## Oryza sativa rpl16 (Large ribosomal subunit protein uL16c)

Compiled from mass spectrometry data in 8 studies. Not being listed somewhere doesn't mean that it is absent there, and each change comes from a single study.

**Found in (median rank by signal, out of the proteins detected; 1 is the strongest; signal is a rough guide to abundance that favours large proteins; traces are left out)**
leaf; #850 of 3800 (6 studies, 200 to 3900)
seedling; #1100 of 4200 (1 study)
shoot (Oryza sativa with Rhizoctonia solani); #1200 of 4300 (1 study)
shoot; #1400 of 4300 (1 study)

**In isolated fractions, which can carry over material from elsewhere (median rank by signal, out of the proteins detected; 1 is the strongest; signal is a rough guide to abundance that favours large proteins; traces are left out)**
shoot, extracellular vesicles; #990 of 3900 (1 study)

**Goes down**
Schizotetranychus oryzae infestation vs control — leaves of greenhouse-grown Oryza sativa cv. Nipponbare plants — 2-fold (n=3)